# OJ1457_D07.117 Malic enzyme, Oryza sativa

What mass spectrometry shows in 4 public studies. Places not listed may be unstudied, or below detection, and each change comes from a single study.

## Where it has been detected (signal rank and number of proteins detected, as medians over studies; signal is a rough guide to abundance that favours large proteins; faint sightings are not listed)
seedling; no. 810 of 4200 (1 study)
leaf; no. 1400 of 7800 (3 studies, 1300 to 2000)

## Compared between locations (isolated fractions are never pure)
Oryza sativa; seed vs leaf: 5.4x lower (n=3)